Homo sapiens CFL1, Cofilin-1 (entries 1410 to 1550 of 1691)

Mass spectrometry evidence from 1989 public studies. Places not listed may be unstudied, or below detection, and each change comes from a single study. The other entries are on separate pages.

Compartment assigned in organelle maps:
- cytosol — U2OS cells, HFFF2 cells, SGBS adipocytes, SGBS preadipocytes, THP-1 cells, HaCaT cells, A549 cells
- actin cytoskeleton — U2OS cells, HEK293 cells

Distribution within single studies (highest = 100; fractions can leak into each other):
- haematopoietic and lymphoid cancer cell lines 100, autonomic ganglia cancer cell lines 57, breast cancer cell lines 44, urinary tract cancer cells 41, down to biliary tract cancer cell lines 21
- cortical neurons 100, neural progenitor cells 79, induced pluripotent stem cells 36
- Kupffer cells 100, hepatic stellate cells 68, liver sinusoidal endothelial cells 62, hepatocytes 16
- foreskin fibroblasts 100, embryoid bodies 72, induced pluripotent stem cells 54
- HT-29 cells 100, RKO cells 58, induced pluripotent stem cells 48
- dermal fibroblasts extracellular vesicles 100, adipose-derived mesenchymal stromal cells extracellular vesicles 75, dermal fibroblasts culture medium 33, adipose-derived mesenchymal stromal cells culture medium 19
- KG-1a cells 100, NB4 cells 97, MM1 cells 89, HEL92.1.7 cells 85, down to HL-60 cells 45
- TALL-104 cells 100, CCRF-HSB-2 cells 78, MOLT-13 cells 69, COG-LL-394h cells 67, down to TANOUE cells 43
- MDA-MB-453 cells extracellular vesicles 100, MCF7 cells extracellular vesicles 31, MDA-MB-231 cells extracellular vesicles 23, ZR-75 cells extracellular vesicles 22
- TT cells 100, COR-L24 cells 85, SU.86.86 cells 54, KYSE-270 cells 30
- Caco-2 cells membranes 100, PNT2 cells membranes 22, SK-BR-3 cells membranes 21
- fractions of trophectoderm stem cells: extracellular vesicles 100, whole 32, nanovesicles 4
- SK-N-AS cells 100, CAL-33 cells 64, Jurkat cells 64, HEK293T cells 39
- RPE1 cells 100, U2OS cells 73, HCT116 cells 47, HEK293T cells 34
- PH5CH hepatocytes 100, HLE cells 97, HLF cells 97, SNU-387 cells 86, down to HepG2 cells 48
- SK-MEL-147 cells 100, LPS141 cells 94, NCI-H1975 cells 86, MCF7 cells 83, down to K562 cells 50
- PANC-1 cells 100, SW1990 cells 66, Panc 10.05 cells 53, AsPC-1 cells 53, down to HPAC cells 30
- PH5CM-LTb1 cells 100, PH5CH-LTm cells 96, PH5CH cells 89, HLE cells 87, down to HepG2 cells 43
- KURAMOCHI cells 100, SK-OV-3 cells 78, ES-2 cells 68, NIH:OVCAR-3 cells 62, down to A2780 cells 42
- fractions of DiFi cells: extracellular vesicles 100, heavy extracellular vesicles 24
- MDA-MB-231 cells 100, BT-549 cells 98, MCF10A cells 44
- fractions of HEK293T cells: whole 100, microsomes 64, REEP5-positive ER membrane vesicles 39
- fractions of aorta: whole extract 100, anion exchange early peak 30, anion exchange late peak 22
- fractions of aorta: whole extract 100, heparin cation exchange peak 82, anion exchange late peak 18
- fractions of MDA-MB-231 cells: large extracellular vesicles 100, blebbisomes 78, motile vesicles 69, small extracellular vesicles 31

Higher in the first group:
- human 22Rv1 prostate cancer cells | PeS-9 (4 µM, 48 h) vs DMSO vehicle | 1.9-fold (n=3)
- human A673 Ewing sarcoma cells with doxycycline-inducible EWSR1-FLI1 shRNA | doxycycline-induced EWSR1-FLI1 knockdown vs untreated | 1.6-fold (n=3)
- albumin-depleted amniotic fluid from pregnant women | about 26 weeks vs about 20 weeks of gestation | 1.6-fold (n=7)
- albumin-depleted amniotic fluid from pregnant women | about 31-33 weeks vs about 20 weeks of gestation | 1.8-fold (n=7)
- chromatin fraction of human BLaER1 cells | 24 h after induction vs uninduced, both DMSO vehicle | 1.8-fold (n=3)
- blood plasma fractions of elderly patients after depletion of abundant proteins | activated platelet-rich plasma vs platelet-poor plasma | 79-fold (n=32)
- extracellular vesicles isolated from human blood plasma | severe vs mild COVID-19 | 4.3-fold (n=8)
- human BT-549 breast cancer cells vs human MCF-10A breast epithelial cells | BT-549 triple-negative breast cancer cells vs non-tumorigenic MCF-10A cells | 2.3-fold (n=9)
- human Calu-3 cells | SARS-CoV-2 infection (24 h) vs mock | 2.3-fold (n=3)
- engineered cardiac microtissues from human embryonic stem cell-derived cardiomyocytes and fibroblasts | hESC-macrophage engraftment vs no macrophages, day 3 | 1.6-fold (n=7)
- human cerebral organoids derived from stem cells | day 43 vs day 0 of differentiation | 1.5-fold (n=4)
- human cerebral organoids derived from stem cells | day 70 vs day 0 of differentiation | 1.9-fold (n=4)
- human cerebral organoids derived from stem cells | day 120 vs day 0 of differentiation | 1.9-fold (n=4)
- cerebrospinal fluid from human donors | 0.1% blood spike-in vs no blood | 12-fold (n=4)
- cerebrospinal fluid from human donors | 1% blood spike-in vs no blood | 59-fold (n=4)
- cerebrospinal fluid from human patients | subarachnoid hemorrhage vs control | 2.7-fold (n=4)
- 10-week cortical organoids differentiated from human induced pluripotent stem cells vs human induced pluripotent stem cells (UCLiOO017-A-1 line) | cortical organoids (IDMA medium) vs undifferentiated iPSCs | 2.7-fold (n=3)
- 10-week cortical organoids differentiated from human induced pluripotent stem cells vs human induced pluripotent stem cells (UCLiOO017-A-1 line) | cortical organoids (BrainPhys medium) vs undifferentiated iPSCs | 2.7-fold (n=3)
- secreted proteins in serum-free culture supernatant of primary human dermal fibroblasts | P2 + P5 peptides vs untreated | 3.1-fold (n=3)
- microdissected parenchymal regions of pancreas from pancreatic ductal adenocarcinoma patients | neoplastic parenchyma vs histologically healthy acinar parenchyma | 2.2-fold (n=9)
- patient-derived GNS166 glioma stem cells cultured as adherent neural stem cell cultures | 5 µM FRB44 vs untreated | 1.6-fold (n=4)
- patient-derived GNS166 glioma stem cells cultured as adherent neural stem cell cultures | 5 µM FRB56 vs untreated | 1.5-fold (n=4)
- crude chromatin fraction of human HEK293 cells | heat shock vs control | 1.9-fold (n=3)
- crude chromatin fraction of human HEK293 cells | heat shock followed by recovery vs control | 1.7-fold (n=3)
- urea-soluble insoluble fraction of human HEK293 cells transfected with huntingtin exon 1 constructs | Httex1 72Q vs Httex1 16Q | 2.5-fold (n=3)
- human HEK293 cells | MRPS31 knockout vs wild type | 1.9-fold (n=4)
- extracellular vesicles from human HEK-293T cells | TSPAN2 overexpression vs CD63 overexpression | 1.7-fold (n=3)
- lysosomes purified from human HEK293T cells | LYSET knockout vs wild type | 1.9-fold (n=3)
- CD34-positive hematopoietic stem cells from mobilized peripheral blood of healthy donors, expanded in vitro | 14 days on 2D polystyrene vs day 0 | 1.8-fold (n=4)
- culture medium of differentiated human HepaRG cells | 5 µM tebufenpyrad (24 h) vs DMSO solvent control | 1.6-fold (n=3)
- culture medium of differentiated human HepaRG cells | 10 µM tebufenpyrad (24 h) vs DMSO solvent control | 1.7-fold (n=3)
- culture medium of differentiated human HepaRG cells | 10 µM tebufenpyrad vs DMSO solvent control, 24 h | 1.5-fold (n=3)
- hepatic progenitor cells (day 9 of differentiation) derived from human embryonic stem cells | HNF4A DNA-binding domain deletion vs wild type, at day 9 | 1.7-fold (n=4)
- human HL-60 clone 15 cells | sodium butyrate (0.5 mM, 5 days) vs undifferentiated | 1.7-fold (n=4)
- human HL-60 clone 15 cells | sodium butyrate plus IL-5 (5 days) vs undifferentiated | 1.8-fold (n=4)
- human Huh7.5 hepatoma cells transduced with lentivirus | Zika virus infection vs mock, in empty-vector control cells | 1.9-fold (n=4)
- human Huh7.5 hepatoma cells transduced with lentivirus | dengue virus 2 infection vs mock, in empty-vector control cells | 1.5-fold (n=5)
- H9 human embryonic stem cells differentiating into induced neurons by NGN2 induction | day 12 vs day 0 of neuronal differentiation | 1.4-fold (n=2)
- human iPSC-derived cells carrying doxycycline-inducible NGN2, cultured feeder-free | day 7 of neuronal induction vs undifferentiated iPSCs | 1.7-fold (n=3)
- human KOLF2.1J iPSCs differentiated into neurons in culture | day 7 of neuronal differentiation vs undifferentiated iPSCs | 2.7-fold (n=5)
- human KOLF2.1J iPSCs differentiated into neurons in culture | day 14 of neuronal differentiation vs undifferentiated iPSCs | 1.9-fold (n=5)
- human KOLF2.1J iPSCs differentiated into neurons in culture | day 28 of neuronal differentiation vs undifferentiated iPSCs | 2.5-fold (n=5)
- human jejunal enteroids derived from adult stem cells | apical-out suspension culture vs Matrigel culture, both in differentiation medium for 6 days | 1.6-fold (n=4)
- adjacent non-tumour kidney tissue from patients with chromophobe renal cell carcinoma | chromophobe renal cell carcinoma tumour vs adjacent healthy kidney tissue | 1.5-fold (n=10)
- kidney organoids differentiated from human induced pluripotent stem cells | day 34 vs day 22 of differentiation | 1.9-fold (n=3)
- RIPA-insoluble protein fraction of human liver tissue | severe alcohol-related hepatitis vs healthy liver | 1.7-fold (n=11)
- human MCF10A cells | TGF-β1 (10 days) vs untreated | 1.3-fold (n=2)
- human MCF7 breast cancer cells | tamoxifen-resistant (TAMR) vs parental, both serum-starved and unstimulated | 1.5-fold (n=3)
- serum-free culture medium of human MDA-MB-231 breast cancer cells | palbociclib (7 days) vs DMSO | 1.5-fold (n=3)
- human MDA-MB-231 breast cancer cells vs human MCF-10A breast epithelial cells | MDA-MB-231 triple-negative breast cancer cells vs non-tumorigenic MCF-10A cells | 2.3-fold (n=9)
- primary human myotubes differentiated in culture from skeletal muscle myoblasts in serum-free medium | IGF1 supplementation vs none, day 5 of differentiation | 1.6-fold (n=4)
- neural progenitor cells differentiated from human induced pluripotent stem cells vs human induced pluripotent stem cells | neural progenitor cells vs pluripotent stem cells | 2.1-fold (n=6)
- formalin-fixed paraffin-embedded pancreas tissue from people | acinar cell carcinoma vs normal | 1.5-fold (n=9)
- formalin-fixed paraffin-embedded pancreas tissue from people | pancreatoblastoma vs normal | 1.6-fold (n=9)
- formalin-fixed paraffin-embedded pancreas tissue from people | pancreatic ductal adenocarcinoma vs normal | 2.3-fold (n=9)
- human PC3 prostate cancer cells vs human RWPE-1 benign prostate epithelial cells | PC3 prostate cancer cells vs benign RWPE-1 cells, both in MEM | 1.9-fold (n=3)
- human ReNcell neural stem cells differentiated into neurons | day 8 vs day 0 of neuronal induction, 2D culture | 1.5-fold (n=2)
- human ReNcell neural stem cells differentiated into neurons | day 18 vs day 0 of neuronal induction, 2D culture | 1.4-fold (n=2)
- human induced pluripotent stem cell-derived retinal pigment epithelium monolayers | 48 h after enzymatic dissociation vs undissociated monolayer | 1.5-fold (n=3)
- skin biopsies of human volunteers and psoriasis patients | psoriatic lesional skin vs healthy skin | 1.7-fold (n=5)
- sonicate fluid from arthroplasty components removed at revision surgery from people | periprosthetic joint infection vs non-infectious arthroplasty failure | 1.9-fold (n=24)
- postoperative abdominal drain fluid from patients after pancreatic surgery | postoperative leakage vs no leakage, day 3 after surgery | 1.7-fold (n=14)

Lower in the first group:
- human A549 lung carcinoma cells (lysate) | actinomycin D + nutlin-3a vs untreated | 1.5-fold (n=3)
- primary B cells isolated from human peripheral blood and cultured | EBV infection (4 days) vs uninfected | 1.4-fold (n=3)
- primary B cells isolated from human peripheral blood and cultured | EBV infection (7 days) vs uninfected | 1.3-fold (n=3)
- primary B cells isolated from human peripheral blood and cultured | EBV infection (14 days) vs uninfected | 1.6-fold (n=3)
- primary B cells isolated from human peripheral blood and cultured | EBV infection (28 days) vs uninfected | 1.5-fold (n=3)
- sorted CD14++CD16- classical blood monocytes of adults | ARDS vs healthy control | 1.6-fold (n=4)
- human bone marrow-derived mesenchymal stromal cells expanded in culture | adipogenic differentiation (14 days) vs undifferentiated | 2.1-fold (n=5)
- extracellular vesicles from conditioned medium of human bone marrow mesenchymal stromal cells vs extracellular vesicles prepared from unconditioned platelet lysate-supplemented culture medium | active MSC-EV preparations vs platelet lysate EV control | 1.6-fold (n=3)
- human neocortex-derived neuroepithelial stem cell cultures | 30 days of differentiation vs undifferentiated stem cells | 2.4-fold (n=3)
- human neocortex-derived neuroepithelial stem cell cultures | 60 days of differentiation vs undifferentiated stem cells | 3.1-fold (n=3)
- human neocortex-derived neuroepithelial stem cell cultures | 90 days of differentiation vs undifferentiated stem cells | 2.4-fold (n=3)
- human neocortex-derived neuroepithelial stem cell cultures | 120 days of differentiation vs undifferentiated stem cells | 2-fold (n=2)
- human HEK293T cells | cPDS vs untreated | 1.5-fold (n=5)
- human hematopoietic stem cells cultured ex vivo | day 11 vs day 7 of culture | 1.7-fold (n=4)
- human HFF-1 foreskin fibroblasts | HCMV infection (72 h) vs mock, in wild-type cells | 1.5-fold (n=4)
- human HFF-1 foreskin fibroblasts | HCMV infection (72 h) vs mock, in ZAP knockout cells | 1.6-fold (n=4)
- human HFFF-TERT fibroblasts | MG132 (from 2 h after infection) vs no MG132, in vaccinia virus infection at 12 h | 1.3-fold (n=3)
- human hiPSC-derived Ngn2-induced neurons vs human hiPSCs | Ngn2-induced neurons (18 days) vs hiPSCs | 1.8-fold (n=2)
- human induced pluripotent stem cells 201B7 vs human dermal fibroblasts HDF1388 in culture | iPSC 201B7 vs parental dermal fibroblasts | 1.8-fold (n=3)
- infrarenal abdominal aorta tissue from human adults | aneurysm tissue without thrombus vs control aorta | 1.7-fold (n=5)
- small extracellular vesicles from the supernatant of human iPSC-derived astrocytes | JC polyomavirus infection (day 28) vs mock infection | 1.6-fold (n=4)
- human Ff-I01 iPSCs differentiated into hepatocyte-like cells in 2D culture | day 7 of differentiation vs day 0 iPSCs | 2.1-fold (n=3)
- human Ff-I01 iPSCs differentiated into hepatocyte-like cells in 2D culture | day 9 of differentiation vs day 0 iPSCs | 2-fold (n=3)
- human Ff-I01 iPSCs differentiated into hepatocyte-like cells in 2D culture | day 11 of differentiation vs day 0 iPSCs | 3-fold (n=3)
- human Ff-I01 iPSCs differentiated into hepatocyte-like cells in 2D culture | day 13 of differentiation vs day 0 iPSCs | 3.2-fold (n=3); this study has 2 more such comparisons
- immortalized human KM155C25 skeletal muscle satellite cells | differentiation day 3 (72 h) vs proliferating myoblasts (day -1) | 1.7-fold (n=3)
- immortalized human KM155C25 skeletal muscle satellite cells | differentiation day 4 (96 h) vs proliferating myoblasts (day -1) | 1.8-fold (n=3)
- human MCF7 breast cancer cells | co-culture with MDA-MB-231 cells (24 h, Transwell) vs culture alone | 1.3-fold (n=3)
- pancreatic cells differentiated in vitro from human embryonic stem cell line HUES8 | day 59 duct-like organoids vs day 13 pancreatic progenitors | 1.4-fold (n=3)
- human PaTu-8902 pancreatic cancer cells | 5 uM brequinar (24 h) vs DMSO | 1.5-fold (n=3)
- human PaTu-8902 pancreatic cancer cells | 500 nM brequinar (7 days) vs DMSO | 1.4-fold (n=3)
- full-thickness skin biopsies from leg wounds of healthy older adults | 2 days after wounding vs 1 day after wounding | 1.8-fold (n=14)
- in vitro stimulated primary human T cells | chronic vs acute stimulation at day 6 | 2-fold (n=3)
- in vitro stimulated primary human T cells | chronic vs acute stimulation at day 8 | 2.1-fold (n=3)
- tear fluid collected on Schirmer strips from human adults | Sjögren's syndrome dry eye vs healthy subjects | 3.3-fold (n=6)
- human THP-1 monocytic cells | 40 nM bis-HTE-dd-cGAMP for 18 h vs untreated | 1.7-fold (n=4)
- human U251 glioblastoma cells under continuous temozolomide treatment | temozolomide for 6 days vs untreated | 3.6-fold (n=5)
- human U251 glioblastoma cells under continuous temozolomide treatment | temozolomide for 10 days vs untreated | 1.5-fold (n=5)
- culture supernatant of human U937 cells | TNF plus Smac mimetic plus IDN-6556 (7 h) vs untreated | 1.7-fold (n=4)
- culture supernatant of human U937 cells | IDN-6556 added to TNF plus Smac mimetic (7 h) | 1.6-fold (n=4)
- human UM-Chor1 chordoma cells expressing Cas9 | TBXT-inhibiting DARPin D4 vs control DARPin E3_5, both with non-targeting sgRNA | 1.8-fold (n=3)
- 0.2 µm-filtered soluble fraction of 24-h composite wastewater from the inlets of 10 wastewater treatment plants in Catalonia | April vs December sampling | 19-fold (n=10)

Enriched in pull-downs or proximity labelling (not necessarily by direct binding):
- streptavidin pull-downs of biotinylated proteins from human A375 melanoma cells expressing miniTurbo-tagged SOX10 vs streptavidin pull-downs of biotinylated proteins from human A375 melanoma cells expressing nuclear-localized miniTurbo | N-terminal miniTurbo-SOX10 pull-down vs NLS-miniTurbo control | quantified only in mT-SOX10 (n=3)
- anti-HA pull-downs from human A549 cells expressing HA-tagged viral proteins | HA-SARS-CoV-2 ORF3 pull-down vs control pull-down | 2.8-fold (n=4)
- neutravidin pull-downs of biotinylated proteins from human adipocytes differentiated in culture from adipose-derived progenitor cells | PLIN1-APEX2 labeling vs negative control without H2O2, both with forskolin | 4.3-fold (n=3)
- extracellular vesicles from primary human adipose-derived stem/stromal cells cultured in serum-free medium vs conditioned medium of primary human adipose-derived stem/stromal cells cultured in serum-free medium | extracellular vesicles vs conditioned medium | 4.7-fold (n=3)
- human cerebrospinal fluid peptides in the flow-through of mixed-mode anion exchange glycopeptide enrichment | nanoparticle set A enrichment vs no nanoparticles | 8.5-fold (n=2)
- human cerebrospinal fluid peptides in the flow-through of mixed-mode anion exchange glycopeptide enrichment | nanoparticle set B enrichment vs no nanoparticles | 4.1-fold (n=2)
- streptavidin pull-downs of biotinylated proteins from cultured human epithelial cells expressing BioID2 constructs | BioID2-CRBN pull-down vs control | 2.2-fold (n=5)
- extracellular vesicles from primary human dermal fibroblasts cultured in serum-free medium vs conditioned medium of primary human dermal fibroblasts cultured in serum-free medium | extracellular vesicles vs conditioned medium | 2.8-fold (n=3)
- streptavidin BioID pull-downs from human HEK293 T-REx Flp-In cells | METTL3-BirA* (C-terminal) pull-down vs NLS-BirA* | 2-fold (n=4)
- streptavidin pull-downs of biotinylated nuclear proteins from human HCT116 cells | RBM42-APEX2 pull-down vs parental control without APEX2, untreated | 2.3-fold (n=3)